Title: BT_1235 (AraC-type transcription regulator), Bacteroides thetaiotaomicron

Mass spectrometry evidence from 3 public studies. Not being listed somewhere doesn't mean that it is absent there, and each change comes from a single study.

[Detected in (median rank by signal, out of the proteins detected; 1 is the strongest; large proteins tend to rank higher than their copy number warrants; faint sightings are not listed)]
  cultured cells [#1100 of 2000 (1 study)]
  cultured cells (Bacteroides thetaiotaomicron with Agathobacter rectalis) [#1300 of 2000 (1 study)]

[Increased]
  mucin vs glucose as sole carbon source [Bacteroides thetaiotaomicron VPI-5482 cultures in minimal medium]: quantified only in Mucin (n=3)
  soy protein vs glucose as sole carbon source [Bacteroides thetaiotaomicron VPI-5482 cultures in minimal medium]: quantified only in Soy protein (n=3)
  yeast protein vs glucose as sole carbon source [Bacteroides thetaiotaomicron VPI-5482 cultures in minimal medium]: quantified only in Yeast protein (n=3)
  rokA deletion in ppGpp0 background vs ppGpp0 alone [whole cells of Bacteroides thetaiotaomicron VPI-5482]: quantified only in Δglk ppGpp0 (n=6)

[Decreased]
  egg-white protein vs yeast protein as sole carbon source [Bacteroides thetaiotaomicron VPI-5482 cultures in minimal medium]: quantified only in Yeast protein (n=4)
  co-culture with Agathobacter rectalis vs mono-culture [Bacteroides thetaiotaomicron grown anaerobically in mGAM medium]: 1.5-fold (n=4)